# Xenopus laevis xrcc6 (LOC398357 protein) [Q6AZR6]

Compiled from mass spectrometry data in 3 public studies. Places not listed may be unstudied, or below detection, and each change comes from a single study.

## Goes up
• UV-C irradiated DNA vs untreated DNA — sperm chromatin re-isolated from Xenopus laevis egg extract — 5.4x (n=4)
• UV-C (2000 J/m2) treated vs untreated sperm chromatin, both in mock-depleted extract — chromatin-bound proteins from sperm chromatin incubated in Xenopus laevis egg extract — 1.8x (n=4)

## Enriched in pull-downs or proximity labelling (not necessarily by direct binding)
• DNA beads vs control — DNA-bead pull-downs from Xenopus laevis egg extract — 170x (n=4)